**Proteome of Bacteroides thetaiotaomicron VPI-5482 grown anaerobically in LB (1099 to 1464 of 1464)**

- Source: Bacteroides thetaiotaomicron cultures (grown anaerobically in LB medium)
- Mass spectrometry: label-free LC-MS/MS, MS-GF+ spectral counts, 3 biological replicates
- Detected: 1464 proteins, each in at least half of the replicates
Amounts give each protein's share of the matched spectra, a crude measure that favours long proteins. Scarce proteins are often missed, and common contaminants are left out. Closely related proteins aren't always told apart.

UPF0246 protein BT_3869 (BT_3869): 100 ppm, detected in 2 of 3; Type I restriction enzyme BthVORF4518P methylase subunit (hsdM): 100 ppm, detected in 2 of 3; Putative transcriptional regulator (BT_4229): 100 ppm, detected in 2 of 3; AhpC/TSA family protein (BT_2564): 100 ppm, detected in 2 of 3; Shikimate 5-dehydrogenase (BT_4215): 100 ppm, detected in 2 of 3; Putative amidohydrolase (BT_0259): 100 ppm; Amidase enhancer (BT_3621): 100 ppm; TPR repeat-containing protein (BT_0763): 100 ppm; Histidinol-phosphate aminotransferase (hisC): 100 ppm; Protein ppBat (BT_1263): 100 ppm; dITP/XTP pyrophosphatase (BT_3128): 99 ppm; Aminopeptidase (BT_2189): 99 ppm; Putative NADH dehydrogenase/NAD(P)H nitroreductase (BT_1316): 98 ppm; Transcriptional regulator (BT_0487): 97 ppm; Putative cell filamentation protein Fic-related protein (BT_4222): 96 ppm; Arginine repressor (argR): 96 ppm; Rpn family recombination-promoting nuclease/putative transposase (BT_1510): 96 ppm; Aspartate aminotransferase (BT_3375): 95 ppm; Putative periplasmic protein (BT_0923): 95 ppm; Putative haloacid dehalogenase-like hydrolase (BT_4131): 95 ppm.
DUF4136 domain-containing protein (BT_2997): 95 ppm; Sulfate adenylyltransferase subunit 2 (cysD): 95 ppm; Exodeoxyribonuclease (BT_0630): 95 ppm; Putative metallophosphoesterase (BT_0448): 95 ppm; DUF86 domain-containing protein (BT_0167): 95 ppm; Putative HD superfamily hydrolase (BT_2134): 95 ppm; Putative haloacid dehalogenase-like hydrolase (BT_2542): 95 ppm; V-type ATP synthase subunit D (BT_1297): 95 ppm; Putative UDP-glucose 4-epimerase (BT_1059): 94 ppm; Ribosomal silencing factor RsfS (rsfS): 94 ppm; Outer membrane protein, putative (BT_2117): 94 ppm; Putative conserved membrane exported protein (BT_0908): 94 ppm; Putative LemA protein (BT_4212): 94 ppm; N-acetyltransferase (BT_3032): 94 ppm, detected in 2 of 3; DUF3857 domain-containing protein (BT_2374): 94 ppm, detected in 2 of 3; Putative dTDP-4-dehydrorhamnose reductase (BT_1730): 94 ppm, detected in 2 of 3; Ribosome-binding factor A (BT_2839): 94 ppm; Aspartate 1-decarboxylase (panD): 94 ppm, detected in 2 of 3; NADH-quinone oxidoreductase subunit B (nuoB): 93 ppm, detected in 2 of 3; ABC transporter ATP-binding protein (BT_1479): 93 ppm, detected in 2 of 3.
DUF5106 domain-containing protein (BT_1485): 93 ppm, detected in 2 of 3; SusD homolog (BT_3241): 93 ppm, detected in 2 of 3; Magnesium chelatase, subunit I, putative ATPase (BT_2212): 93 ppm, detected in 2 of 3; Putative patatin-like protein (BT_3986): 92 ppm, detected in 2 of 3; DUF4465 domain-containing protein (BT_1491): 92 ppm, detected in 2 of 3; DNA replication and repair protein RecF (recF): 92 ppm, detected in 2 of 3; Lipocalin-like domain-containing protein (BT_0869): 92 ppm, detected in 2 of 3; Quinoprotein amine dehydrogenase-like protein (BT_1486): 92 ppm, detected in 2 of 3; HNH endonuclease 5 domain-containing protein (BT_0082): 92 ppm, detected in 2 of 3; Isochorismate synthase entC (BT_4700): 92 ppm, detected in 2 of 3; Transcription regulator, CRP family (BT_4300): 92 ppm, detected in 2 of 3; Putative sodium/proton antiporter (BT_1101): 92 ppm, detected in 2 of 3; DNA mismatch repair protein MutS (mutS): 92 ppm, detected in 2 of 3; Thiol:disulfide interchange protein dsbD (BT_0186): 92 ppm, detected in 2 of 3; Putative purple acid phosphatase (BT_2136): 92 ppm, detected in 2 of 3; DUF3078 domain-containing protein (BT_0591): 92 ppm, detected in 2 of 3; GTPase Obg (obg): 92 ppm, detected in 2 of 3; Type II restriction enzyme HpaII (BT_1149): 92 ppm, detected in 2 of 3; DNA alkylation repair protein (BT_1845): 92 ppm, detected in 2 of 3; DNA helicase (BT_0657): 92 ppm, detected in 2 of 3.
Penicillin-binding protein 1A (PBP-1a) (BT_0743): 92 ppm, detected in 2 of 3; SbsA Ig-like domain-containing protein (BT_3341): 91 ppm, detected in 2 of 3; YfhO family protein (BT_2796): 91 ppm, detected in 2 of 3; Outer membrane protein Omp121 (BT_2264): 91 ppm, detected in 2 of 3; Pectin lyase fold/virulence factor (BT_0979): 90 ppm; Putative xylanase (BT_1087): 88 ppm; Acetohydroxyacid synthase small subunit (BT_2076): 88 ppm; Thioesterase superfamily protein (BT_3942): 86 ppm; Dipeptidyl peptidase IV (BT_3254): 85 ppm; DUF3843 family protein (BT_1977): 85 ppm; Fimbrillin family protein (BT_4500): 85 ppm; Acetyltransferase (BT_0780): 85 ppm; tRNA/rRNA methyltransferase (BT_3165): 85 ppm; Putative TonB-dependent receptor (BT_2817): 85 ppm; Large ribosomal subunit protein uL30 (rpmD): 85 ppm; Thioredoxin (BT_1914): 85 ppm; 1-deoxy-D-xylulose 5-phosphate reductoisomerase (dxr): 84 ppm; 5'-nucleotidase (BT_2440): 84 ppm; Uncharacterized protein (BT_0334): 84 ppm; Trk system K+ uptake protein trkA (BT_4098): 84 ppm.
Glutathione peroxidase (BT_3971): 84 ppm; O-acetylhomoserine (Thiol)-lyase (BT_2387): 83 ppm, detected in 2 of 3; Alanyl-tRNA synthetase (BT_0566): 83 ppm; SusC homolog (BT_3271): 83 ppm; Putative racemase (BT_1332): 83 ppm; DUF6249 domain-containing protein (BT_2043): 83 ppm; Outer membrane protein beta-barrel domain-containing protein (BT_1074): 82 ppm; LemA protein (BT_1198): 82 ppm; Probable two-component system response regulator (BT_0750): 82 ppm; Putative two-component system sensor histidine kinase, putative heat shock protein (BT_4755): 82 ppm; Concanavalin A-like lectin/glucanase (BT_2203): 82 ppm; tRNA-specific 2-thiouridylase MnmA 3 (mnmA3): 82 ppm; DUF4738 domain-containing protein (BT_4674): 82 ppm; Uncharacterized protein (BT_p548222): 82 ppm; AAA-ATPase-like domain-containing protein (BT_4600): 81 ppm; Histidine kinase (BT_4057): 80 ppm, detected in 2 of 3; Putative cell surface protein (BT_1792): 80 ppm, detected in 2 of 3; Putative alkaline phosphatase (BT_4363): 80 ppm, detected in 2 of 3; Putative type I restriction enzyme S.BthVORF4518AP (BT_4520): 80 ppm, detected in 2 of 3; Organic solvent tolerance-like N-terminal domain-containing protein (BT_3849): 80 ppm, detected in 2 of 3.
Acriflavine resistance protein A (BT_0304): 80 ppm, detected in 2 of 3; TonB-dependent receptor SusC (susC): 80 ppm, detected in 2 of 3; DUF3858 domain-containing protein (BT_2373): 80 ppm, detected in 2 of 3; 2-C-methyl-D-erythritol 4-phosphate cytidylyltransferase (ispD): 80 ppm, detected in 2 of 3; Putative Cobalamin adenosyltransferase (BT_2760): 79 ppm, detected in 2 of 3; Putative zinc-type alcohol dehydrogenase (BT_4512): 79 ppm, detected in 2 of 3; Transporter, putative (BT_3903): 79 ppm, detected in 2 of 3; Putative tyrosine-protein kinase in cps region (BT_0614): 79 ppm, detected in 2 of 3; Putative proline dehydrogenase/delta-1-pyrroline-5-carboxylate dehydraogenase (BT_3115): 79 ppm, detected in 2 of 3; Putative outer membrane efflux protein (BT_2040): 79 ppm, detected in 2 of 3; Surface protein (BT_1507): 79 ppm, detected in 2 of 3; SusC homolog (BT_1042): 79 ppm, detected in 2 of 3; Putative cation efflux pump (BT_0885): 79 ppm, detected in 2 of 3; N-acetylglucosamine-6-phosphate deacetylase (BT_0676): 79 ppm, detected in 2 of 3; Putative TonB-linked outer membrane receptor (BT_1953): 79 ppm, detected in 2 of 3; TPR-repeat-containing protein (BT_1851): 79 ppm, detected in 2 of 3; Putative UDP-glucuronic acid epimerase (BT_1342): 79 ppm, detected in 2 of 3; HTH domain-containing protein (BT_4630): 79 ppm, detected in 2 of 3; Uracil-DNA glycosylase family protein (BT_4469): 79 ppm, detected in 2 of 3; tRNA N6-adenosine threonylcarbamoyltransferase (tsaD): 79 ppm, detected in 2 of 3.
Chain-length determining protein (BT_1722): 79 ppm, detected in 2 of 3; Metal-dependent phosphohydrolase (BT_1563): 79 ppm, detected in 2 of 3; DUF4348 domain-containing protein (BT_3323): 79 ppm, detected in 2 of 3; Aldose 1-epimerase (BT_3529): 79 ppm, detected in 2 of 3; Coagulation factor 5/8 type, C-terminal (BT_1036): 79 ppm, detected in 2 of 3; Transcriptional regulator (BT_2932): 79 ppm, detected in 2 of 3; SusC homolog (BT_2364): 79 ppm, detected in 2 of 3; DUF4290 domain-containing protein (BT_2006): 79 ppm, detected in 2 of 3; DNA helicase (BT_0625): 79 ppm, detected in 2 of 3; SusD homolog (BT_4297): 79 ppm, detected in 2 of 3; Riboflavin biosynthesis protein RibD-like protein (BT_0106): 79 ppm, detected in 2 of 3; Uncharacterized protein (BT_4475): 78 ppm, detected in 2 of 3; Lipoprotein-releasing system ATP-binding protein LolD (lolD): 78 ppm, detected in 2 of 3; Putative aminoglycoside efflux pump (Acriflavine resistance protein) (BT_0305): 78 ppm, detected in 2 of 3; Putative histidinol-phosphatase (BT_1478): 75 ppm, detected in 2 of 3; Uncharacterized protein (BT_2899): 73 ppm, detected in 2 of 3; Uncharacterized protein (BT_4036): 72 ppm; Putative lipase (BT_2961): 72 ppm; Hydrolase, metal-dependent (BT_1367): 72 ppm; DUF4847 domain-containing protein (BT_4261): 71 ppm.
Zinc-dependent metalloprotease (BT_3275): 71 ppm; NADP(H) oxidoreductase (BT_0673): 71 ppm; Thioesterase family-like protein (BT_3071): 71 ppm; 6,7-dimethyl-8-ribityllumazine synthase (ribH): 70 ppm; DAGKc domain-containing protein (BT_4322): 70 ppm; Putative outer membrane protein (BT_3807): 69 ppm; DUF3256 family protein (BT_4239): 69 ppm; Putative UDP-N-acetylglucosamine 2-epimerase (BT_2944): 69 ppm; Beta-hexosaminidase (BT_4394): 69 ppm; Lysine decarboxylase (BT_3307): 69 ppm; Endonuclease/exonuclease/phosphatase family (BT_3559): 69 ppm; Arabinan endo-1,5-alpha-L-arabinosidase A (BT_3516): 68 ppm; Two-component system sensor histidine kinase/response regulator, hybrid (One-component system) (BT_3334): 68 ppm; Putative carbohydrate metabolism domain-containing protein (BT_3745): 68 ppm; Rhodanese-like protein (BT_3716): 68 ppm; Putative lipoprotein (BT_2369): 68 ppm; Putative membrane fusion protein (BT_2251): 68 ppm; Transcriptional regulator PadR-like protein (BT_0582): 68 ppm, detected in 2 of 3; SusC homolog (BT_3240): 68 ppm, detected in 2 of 3; Putative acetyltransferase (BT_3688): 67 ppm, detected in 2 of 3.
SusD homolog (BT_0451): 67 ppm, detected in 2 of 3; Putative capsular polysaccharide biosynthesis glycosyltransferase (BT_1708): 67 ppm, detected in 2 of 3; Putative polysaccharide deacetylase (BT_3387): 67 ppm, detected in 2 of 3; DUF4923 domain-containing protein (BT_1084): 67 ppm, detected in 2 of 3; Putative DNA polymerase III, delta subunit (BT_3820): 67 ppm, detected in 2 of 3; Serine-type anaerobic sulfatase-maturating enzyme (chuR): 67 ppm, detected in 2 of 3; Putative zinc protease ymxG (BT_3308): 67 ppm, detected in 2 of 3; PPC domain-containing protein (BT_1116): 67 ppm, detected in 2 of 3; Two-component system sensor histidine kinase/response regulator, hybrid (One component system) (BT_1734): 67 ppm, detected in 2 of 3; SusD homolog (BT_4246): 67 ppm, detected in 2 of 3; Putative transmembrane protein (BT_1770): 67 ppm, detected in 2 of 3; UPF0597 protein BT_2080 (BT_2080): 67 ppm, detected in 2 of 3; Putative aminopeptidase C (BT_1337): 66 ppm, detected in 2 of 3; tRNA uridine 5-carboxymethylaminomethyl modification enzyme MnmG (mnmG): 66 ppm, detected in 2 of 3; ATP-dependent protease (BT_0836): 66 ppm, detected in 2 of 3; Quinonprotein alcohol dehydrogenase-like protein (BT_1487): 66 ppm, detected in 2 of 3; BFN domain-containing protein (BT_4329): 66 ppm, detected in 2 of 3; L-selectin (BT_4598): 66 ppm, detected in 2 of 3; ATP synthase subunit delta (atpH): 66 ppm, detected in 2 of 3; SprT-like domain-containing protein (BT_p548204): 66 ppm, detected in 2 of 3.
Putative hemolysin (BT_0148): 66 ppm, detected in 2 of 3; Lipoprotein (BT_0177): 66 ppm, detected in 2 of 3; Putative ATPase (BT_0221): 66 ppm, detected in 2 of 3; Possible sulfotransferase (BT_0416): 66 ppm, detected in 2 of 3; Putative Na+/sulphate transporter (BT_0539): 66 ppm, detected in 2 of 3; Putative outer membrane protein (BT_0584): 66 ppm, detected in 2 of 3; Concanavalin A-like lectin/glucanase (BT_1045): 66 ppm, detected in 2 of 3; Mg2+ transport ATPase protein B (BT_0988): 66 ppm, detected in 2 of 3; Putative methyltransferase (BT_1582): 66 ppm, detected in 2 of 3; Putative Na+-dependent phosphate transporter (BT_2528): 66 ppm, detected in 2 of 3; Beta-ketoacyl-[acyl-carrier-protein] synthase III 1 (fabH1): 66 ppm, detected in 2 of 3; Putative alpha-1,2-mannosidase (BT_3991): 66 ppm, detected in 2 of 3; Endonuclease III (nth): 66 ppm, detected in 2 of 3; DNA mismatch repair protein mutS (BT_2697): 66 ppm, detected in 2 of 3; DNA repair protein radA (BT_2406): 66 ppm, detected in 2 of 3; Gcp-like domain-containing protein (BT_2007): 66 ppm, detected in 2 of 3; Putative alpha-1,2-mannosidase (BT_3994): 65 ppm, detected in 2 of 3; Transmembrane protein, possibly involved in transport (BT_2119): 65 ppm, detected in 2 of 3; Putative outer membrane protein (BT_4367): 65 ppm, detected in 2 of 3; Putative sulfatase (BT_1853): 65 ppm, detected in 2 of 3.
Putative polysaccharide biosynthesis protein (BT_1715): 65 ppm, detected in 2 of 3; Indole-3-glycerol phosphate synthase (trpC): 61 ppm, detected in 2 of 3; Two-component system sensor histidine kinase/response regulator, hybrid (One-component system) (BT_3172): 59 ppm, detected in 2 of 3; Alpha-glucosidase II (BT_3086): 59 ppm, detected in 2 of 3; UPF0145 protein BT_3410 (BT_3410): 58 ppm; Cation efflux system protein czcC (BT_0678): 58 ppm; Putative NADH dehydrogenase/NAD(P)H nitroreductase (BT_1148): 58 ppm; Tryptophan synthase beta chain (trpB): 57 ppm, detected in 2 of 3; Uncharacterized protein (BT_4364): 56 ppm; Putative UDP-N-acetylglucosamine 2-epimerase (BT_1203): 56 ppm; Putative TetR transcriptional regulator (BT_2689): 56 ppm; Putative MmcQ-like protein (BT_2237): 56 ppm; L-rhamnose isomerase (rhaA): 56 ppm; Putative petidase (BT_1550): 56 ppm; Putative transport-related membrane protein (BT_3902): 56 ppm; Concanavalin A-like lectin/glucanase (BT_4172): 56 ppm; Putative acetyltransferase (BT_1463): 56 ppm; Imidazole glycerol phosphate synthase subunit HisF (hisF): 55 ppm; Putative acetyltransferase (BT_0999): 55 ppm; Glycoside transferase family 4 (BT_2946): 55 ppm.
DUF488 family protein (BT_4698): 55 ppm; Putative K+ uptake system protein (BT_4666): 55 ppm; DUF3826 domain-containing protein (BT_1022): 55 ppm; Protein-export membrane protein SecG (BT_4378): 55 ppm; TonB-dependent receptor (BT_2094): 55 ppm; tRNA-dihydrouridine synthase (BT_3326): 55 ppm; Integrase protein (BT_2335): 55 ppm; SusD homolog (BT_0484): 55 ppm; Putative beta-phosphoglucomutase (BT_2127): 54 ppm, detected in 2 of 3; Putative cation efflux transporter (BT_2686): 54 ppm, detected in 2 of 3; Peptidase, trypsin-like serine and cysteine (BT_2577): 54 ppm, detected in 2 of 3; Lipid-A-disaccharide synthase (BT_4004): 54 ppm, detected in 2 of 3; Membrane fusion efflux protein (BT_2497): 54 ppm, detected in 2 of 3; Putative membrane protein involved in polysaccharide export (BT_0613): 54 ppm, detected in 2 of 3; Electron transport complex subunit G (BT_0620): 54 ppm, detected in 2 of 3; Ferredoxin-type protein (BT_0775): 54 ppm, detected in 2 of 3; DNA repair and recombination protein, putative helicase (BT_0721): 54 ppm, detected in 2 of 3; Putative biotin--(Acetyl-CoA carboxylase) synthetase (BT_2238): 53 ppm, detected in 2 of 3; Thermostable beta-glucosidase B (BT_3314): 53 ppm, detected in 2 of 3; 4Fe-4S ferredoxin, iron-sulfur binding protein (BT_0333): 53 ppm, detected in 2 of 3.
Ribonuclease 3 (rnc): 53 ppm, detected in 2 of 3; DUF5063 domain-containing protein (BT_4333): 53 ppm, detected in 2 of 3; Histone-like bacterial DNA-binding protein (BT_3041): 53 ppm, detected in 2 of 3; DUF5125 domain-containing protein (BT_3313): 53 ppm, detected in 2 of 3; Putative carbamoyl-phosphate-synthetase (BT_3374): 53 ppm, detected in 2 of 3; N-acetyltransferase domain-containing protein (BT_3761): 53 ppm, detected in 2 of 3; SusC homolog (BT_2268): 53 ppm, detected in 2 of 3; Lipoprotein, putative (BT_2278): 53 ppm, detected in 2 of 3; Probable dual-specificity RNA methyltransferase RlmN (rlmN): 53 ppm, detected in 2 of 3; 5-methyltetrahydrofolate-homocysteine methyltransferase (BT_0180): 53 ppm, detected in 2 of 3; Lipoprotein (BT_0817): 53 ppm, detected in 2 of 3; Ferritin (BT_1109): 53 ppm, detected in 2 of 3; Pseudouridine synthase (BT_0642): 53 ppm, detected in 2 of 3; Protein translocase subunit SecY (secY): 53 ppm, detected in 2 of 3; Phosphatidylserine decarboxylase proenzyme (psd): 53 ppm, detected in 2 of 3; Biotin biosynthesis bifunctional protein BioAB (bioB): 53 ppm, detected in 2 of 3; Rhomboid family protein (BT_2832): 53 ppm, detected in 2 of 3; Putative DNA-binding protein (BT_0890): 53 ppm, detected in 2 of 3; Putative zinc ABC transporter, zinc-binding protein (BT_3249): 53 ppm, detected in 2 of 3; Possible thiol-disulfide oxidoreductase (BT_2845): 53 ppm, detected in 2 of 3.
Substrate import-associated zinc metallohydrolase lipoprotein (BT_3242): 53 ppm, detected in 2 of 3; Glutamate 5-kinase (proB): 53 ppm, detected in 2 of 3; Redox-sensitive transcriptional activator (BT_4716): 53 ppm, detected in 2 of 3; Glutamine--fructose-6-phosphate aminotransferase [isomerizing] (glmS): 53 ppm, detected in 2 of 3; Putative dehydrogenase (BT_3586): 53 ppm, detected in 2 of 3; MerR HTH family regulatory protein (BT_1811): 52 ppm, detected in 2 of 3; Nucleotide sugar epimerase (BT_0600): 52 ppm, detected in 2 of 3; 3-isopropylmalate dehydratase (BT_1859): 52 ppm, detected in 2 of 3; Dolichol-phosphate mannosyltransferase (BT_0251): 52 ppm, detected in 2 of 3; Putative metallo-beta-lactamase superfamily hydrolase (BT_0822): 52 ppm, detected in 2 of 3; Exodeoxyribonuclease 7 large subunit (BT_3890): 52 ppm, detected in 2 of 3; Putative DNA-binding protein (BT_p548233): 52 ppm, detected in 2 of 3; HipA-like kinase domain-containing protein (BT_0135): 52 ppm, detected in 2 of 3; Putative carbohydrate metabolism domain-containing protein (BT_0417): 52 ppm, detected in 2 of 3; DUF169 domain-containing protein (BT_0781): 52 ppm, detected in 2 of 3; Putative cation efflux pump (BT_0886): 52 ppm, detected in 2 of 3; Putative outer membrane protein (BT_0163): 52 ppm, detected in 2 of 3; Ribokinase (BT_2803): 52 ppm, detected in 2 of 3; Alkaline phosphatase (BT_3023): 52 ppm, detected in 2 of 3; Outer membrane protein SusE (susE): 52 ppm, detected in 2 of 3.
B3/B4 tRNA-binding domain-containing protein (BT_4390): 52 ppm, detected in 2 of 3; Putative Fe-S oxidoreductase (BT_3168): 52 ppm, detected in 2 of 3; Putative capsule polysaccharide export protein (BT_1356): 46 ppm, detected in 2 of 3; Putative zinc protease (BT_0746): 45 ppm, detected in 2 of 3; Uncharacterized protein (BT_0785a): 45 ppm, detected in 2 of 3; Gamma-glutamyl phosphate reductase (proA): 43 ppm, detected in 2 of 3; Putative lipoprotein (BT_4100): 43 ppm, detected in 2 of 3; DNA topoisomerase (BT_0105): 43 ppm, detected in 2 of 3; Putative carboxypeptidase (BT_2549): 42 ppm; Dipeptidyl-peptidase VI (BT_1314): 42 ppm; Putative thioredoxin (BT_0549): 42 ppm; Putative lipoprotein (BT_0809): 42 ppm; DNA mimic protein DMP19 C-terminal domain-containing protein (BT_0176): 42 ppm; TPR domain protein (BT_3462): 42 ppm; Forkhead-associated protein-like protein (BT_2773): 42 ppm; Two-component system sensor histidine kinase/response regulator, hybrid (One-component system) (BT_3134): 42 ppm; Peptidase M, neutral zinc metallopeptidase, zinc-binding site (BT_2647): 42 ppm, detected in 2 of 3; DUF2971 domain-containing protein (BT_2579): 40 ppm, detected in 2 of 3; Putative secreted endoglycosidase, GH family 18 (BT_1044): 40 ppm, detected in 2 of 3; ATP-dependent DNA helicase (BT_3001): 40 ppm, detected in 2 of 3.
Nucleotide modification associated domain-containing protein (BT_3927): 40 ppm, detected in 2 of 3; SusD homolog (BT_2559): 40 ppm, detected in 2 of 3; Putative collagenase (BT_2412): 40 ppm, detected in 2 of 3; SusD homolog (BT_3089): 40 ppm, detected in 2 of 3; Uncharacterized protein (BT_2126): 40 ppm, detected in 2 of 3; Zeta toxin domain-containing protein (BT_2036): 40 ppm, detected in 2 of 3; Beta-galactosidase (BT_1768): 40 ppm, detected in 2 of 3; Lipid-binding hydrolase (BT_2261): 40 ppm, detected in 2 of 3; Glycoside transferase family 2 (BT_1709): 40 ppm, detected in 2 of 3; DNA primase (dnaG): 40 ppm, detected in 2 of 3; WbqC family protein (BT_3317): 40 ppm, detected in 2 of 3; Glycoside transferase family 2 (BT_3370): 40 ppm, detected in 2 of 3; SusC homolog (BT_3012): 40 ppm, detected in 2 of 3; Alpha-L-arabinofuranosidase (BT_0348): 40 ppm, detected in 2 of 3; Putative transmembrane protein (BT_3647): 40 ppm, detected in 2 of 3; Two-component system sensor histidine kinase/response regulator, hybrid (One-component system) (BT_3786): 40 ppm, detected in 2 of 3; Two-component system response regulator (BT_1529): 40 ppm, detected in 2 of 3; Putative FHA domain protein (BT_0826): 40 ppm, detected in 2 of 3; Ribosomal RNA small subunit methyltransferase E (BT_4328): 40 ppm, detected in 2 of 3; HTH cro/C1-type domain-containing protein (BT_4733): 40 ppm, detected in 2 of 3.
ATP-dependent 6-phosphofructokinase 3 (pfkA3): 40 ppm, detected in 2 of 3; Uncharacterized protein (BT_4533): 39 ppm, detected in 2 of 3; Putative sugar nucleotide epimerase (BT_4493): 39 ppm, detected in 2 of 3; Ribonuclease Z (rnz): 39 ppm, detected in 2 of 3; DNA modification methylase BstVI (BT_4625): 39 ppm, detected in 2 of 3; DUF47 domain-containing protein (BT_4638): 39 ppm, detected in 2 of 3; Phosphate import ATP-binding protein PstB (pstB): 39 ppm, detected in 2 of 3; Large-conductance mechanosensitive channel (mscL): 39 ppm, detected in 2 of 3; L-threonylcarbamoyladenylate synthase (BT_3943): 39 ppm, detected in 2 of 3; Putative endonuclease (BT_3558): 39 ppm, detected in 2 of 3; 3'-5' exonuclease-like protein (BT_4332): 39 ppm, detected in 2 of 3; Putative cell surface protein (BT_4299): 39 ppm, detected in 2 of 3; N-acetyltransferase domain-containing protein (BT_1071): 39 ppm, detected in 2 of 3; Uncharacterized protein (BT_0938): 39 ppm, detected in 2 of 3; ABC-type transport, permease protein (BT_0926): 39 ppm, detected in 2 of 3; Putative patatin-like phospholipase (BT_0896): 39 ppm, detected in 2 of 3; Histidine kinase (BT_0749): 39 ppm, detected in 2 of 3; Putative long-chain-fatty-acid--CoA ligase (BT_0684): 39 ppm, detected in 2 of 3; Cys-tRNA(Pro)/Cys-tRNA(Cys) deacylase (BT_0579): 39 ppm, detected in 2 of 3; Putative tRNA/rRNA methyltransferase (BT_0811): 39 ppm, detected in 2 of 3.
Putative nucleoside-diphosphate sugar epimerases/dehydrase (BT_0598): 39 ppm, detected in 2 of 3; DUF5018 domain-containing protein (BT_0450): 39 ppm, detected in 2 of 3; Uncharacterized protein (BT_0406): 39 ppm, detected in 2 of 3; Acyltransferase family protein (BT_0260): 39 ppm, detected in 2 of 3; DUF5012 domain-containing protein (BT_2262): 39 ppm, detected in 2 of 3; Nitroreductase-like protein (BT_0217): 39 ppm, detected in 2 of 3; Imidazole glycerol phosphate synthase subunit HisH (hisH): 39 ppm, detected in 2 of 3; SusD homolog (BT_1553): 39 ppm, detected in 2 of 3; DUF4924 family protein (BT_1731): 39 ppm, detected in 2 of 3; Sulfatase N-terminal domain-containing protein (BT_1813): 39 ppm, detected in 2 of 3; Lipopolysaccharide core biosynthesis protein LpsA (BT_3363): 39 ppm, detected in 2 of 3; Putative AraC-family regulatory protein (BT_3974): 39 ppm, detected in 2 of 3; Transcriptional regulator (BT_3899): 39 ppm, detected in 2 of 3; DUF5018 domain-containing protein (BT_3602): 39 ppm, detected in 2 of 3; Putative tansport related protein (BT_3920): 39 ppm, detected in 2 of 3; N-acetylgalactosamine-6-sulfatase (BT_3486): 39 ppm, detected in 2 of 3; MG2 domain protein (BT_3422): 39 ppm, detected in 2 of 3; Heptosyltransferase (BT_3362): 39 ppm, detected in 2 of 3; Glycerol-3-phosphate dehydrogenase (BT_2123): 39 ppm, detected in 2 of 3; Putative alpha-glucosidase (BT_3294): 39 ppm, detected in 2 of 3.
SusD homolog (BT_3238): 39 ppm, detected in 2 of 3; Uncharacterized protein (BT_3189): 39 ppm, detected in 2 of 3; Putative regulatory protein (BT_3091): 39 ppm, detected in 2 of 3; Uncharacterized protein (BT_2685): 39 ppm, detected in 2 of 3; Multidrug efflux membrane fusion protein (BT_2252): 39 ppm, detected in 2 of 3; Xanthine phosphoribosyltransferase (xpt): 39 ppm, detected in 2 of 3.